## Hk1, Hexokinase-1 in Rattus norvegicus [P05708]

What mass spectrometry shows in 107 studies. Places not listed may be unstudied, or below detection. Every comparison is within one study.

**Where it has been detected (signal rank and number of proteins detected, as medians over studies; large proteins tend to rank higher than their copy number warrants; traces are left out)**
medial amygdala	#23 of 4500 (1 study)
medial prefrontal cortex	#28 of 4500 (1 study)
lateral septum	#31 of 3800 (1 study)
oligodendrocyte precursor cells	#40 of 3400 (1 study)
nucleus accumbens	#54 of 5900 (2 studies, 18 to 90)
frontal cortex	#58 of 5800 (2 studies, 24 to 91)
hippocampus	#52 of 4000 (11 studies, middle half 32 to 72)
neocortex	#58 of 3300 (1 study)
neurointermediate lobe of pituitary	#92 of 7400 (2 studies, 91 to 94)
cardiomyocyte-neuron co-culture	#71 of 2500 (1 study)
cerebellum molecular layer	#120 of 5100 (1 study)
ependymal cells	#63 of 1100 (1 study)
cardiomyocytes	#110 of 3500 (4 studies, 50 to 430)
brain	#100 of 2800 (7 studies, 39 to 360)
spinal dorsal horn	#84 of 1700 (1 study)
cortical neurons	#130 of 3300 (2 studies, 100 to 160)
cerebral cortex	#150 of 3900 (1 study)
cerebellar white matter	#190 of 4900 (1 study)
trigeminal ganglion	#200 of 4800 (1 study)
right ventricle	#160 of 3200 (2 studies, 110 to 220)
cochlea	#130 of 2000 (1 study)
left ventricle	#220 of 5400 (1 study)
left atrium	#240 of 5600 (1 study)
heart ventricle	#150 of 2100 (1 study)
right atrium	#250 of 5700 (1 study)
spinal cord	#250 of 5500 (4 studies, 94 to 350)
C6 cells	#110 of 1100 (2 studies, 100 to 120)
heart left ventricle	#210 of 3300 (5 studies, 92 to 340)
cardiac fibroblasts	#220 of 2800 (1 study)
atrial cardiomyocytes	#300 of 4400 (1 study)
heart	#210 of 2100 (14 studies, middle half 180 to 300)
cultured neuronal cells	#460 of 6300 (1 study)
visual cortex	#260 of 1900 (1 study)
submandibular gland	#490 of 4700 (1 study)
testis	#430 of 3000 (4 studies, 360 to 640)
primitive heart tube	#770 of 7100 (1 study)
kidney tubules	#750 of 5900 (1 study)
lung	#710 of 5100 (3 studies, 550 to 730)
glomerulus	#790 of 6200 (1 study)
kidney	#640 of 4000 (6 studies, 530 to 930)
ovary	#500 of 2400 (1 study)
biotube graft	#440 of 1600 (1 study)
bone marrow mesenchymal stromal cells	#960 of 7300 (1 study)
colon	#480 of 1800 (1 study)
blood	#430 of 1400 (1 study)
Sertoli cells	#780 of 4400 (1 study)
retina	#320 of 690 (1 study)
spleen	#630 of 2600 (1 study)
astrocytes	#600 of 2200 (2 studies, 330 to 870)
PC12 cells	#840 of 3600 (3 studies, 300 to 1000)
R28 cells	#920 of 4200 (1 study)
skin	#410 of 780 (1 study)
spermatids	#990 of 4200 (1 study)
prostate	#1100 of 3900 (1 study)
thymus	#1100 of 3800 (1 study)
spermatocytes	#1300 of 4300 (1 study)
heart primordium	#1700 of 7200 (1 study)
skeletal muscle	#1200 of 2600 (2 studies, 730 to 1600)
liver	#2400 of 4600 (3 studies, 1800 to 3700)

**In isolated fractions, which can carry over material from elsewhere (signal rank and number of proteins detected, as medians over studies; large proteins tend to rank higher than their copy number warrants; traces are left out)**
frontal cortex, synaptosomes	#16 of 6700 (1 study)
cultured neurons, membranes	#25 of 2300 (1 study)
striatum, membranes	#37 of 2400 (1 study)
hippocampus, synaptoneurosomes	#47 of 3800 (1 study)
L6 myoblasts, membranes	#61 of 6200 (1 study)
right ventricle, mitochondria	#44 of 2500 (1 study)
hippocampus, synaptosomes	#60 of 2100 (1 study)
heart, mitochondria	#48 of 790 (1 study)
cardiomyocytes, membranes and myofilaments	#67 of 1500 (1 study)
forebrain, postsynaptic density lattice	#39 of 360 (1 study)
C6 cells, culture medium	#170 of 630 (1 study)
PC12 cells, culture medium	#360 of 1600 (2 studies, 210 to 500)
juxtamedullary renal cortex, depleted of abundant proteins	#370 of 1500 (1 study)
outer renal cortex, depleted of abundant proteins	#380 of 1500 (1 study)
brain, synaptic vesicles	#710 of 3200 (1 study)

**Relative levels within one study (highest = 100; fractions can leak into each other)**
brain 100, heart 32, testis 11, kidney 10, down to liver 1
kidney 100, testis 86, lung 56, skeletal muscle 18

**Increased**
primary cells from DMBA-induced mammary tumours of female Wistar rats, expanded in culture | 3D spheroid culture vs 2D monolayer culture | 1.8× (n=5)

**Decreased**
membrane-enriched fraction of rat L6 myoblast cell line differentiated into myotubes | 7-day myotubes vs undifferentiated myoblasts | 1.5× (n=3)
secreted proteins in the culture medium of rat PC12 cells | VAMP7 knockout vs wild type | 9× (n=3)
rat PC12 cells (total cell lysate) | ATG5 knockout vs wild type | 2.2× (n=3)

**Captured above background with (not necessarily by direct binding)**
streptavidin pull-downs from adult rat cardiomyocytes expressing Cavβ2b-V5-APEX2, treated with biotin-phenol | biotinylated (+H2O2) vs non-activated (-H2O2) Cavβ2b-APEX2 pull-down | quantified only in with H2O2 (n=3)

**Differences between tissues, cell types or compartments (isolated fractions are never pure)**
Rattus norvegicus brain | synaptic vesicle fraction vs synaptosome fraction | 190× lower (n=3)
Rattus norvegicus | C6 glioma cells vs astrocytes | 3.3× higher (n=11)
Rattus norvegicus | cardiac fibroblasts vs cardiomyocytes | 1.8× lower (n=3)
femoral bone tissue of rats | defect callus with scaffold vs contralateral bone, diabetic rats, 21 days | 1.7× lower (n=4)
heart tissue of rats | left atrium vs left ventricle | 1.6× lower (n=3)
Rattus norvegicus | liver vs brain | 160× lower (n=8, technical repeats)
Rattus norvegicus | lung vs kidney | 1.9× lower (n=4)
Rattus norvegicus | skeletal muscle vs heart | 7× lower (n=8, technical repeats)
Rattus norvegicus | leg muscle vs kidney | 4.8× lower (n=4)
Rattus norvegicus | testis vs liver, both fresh frozen | 14× higher (n=4)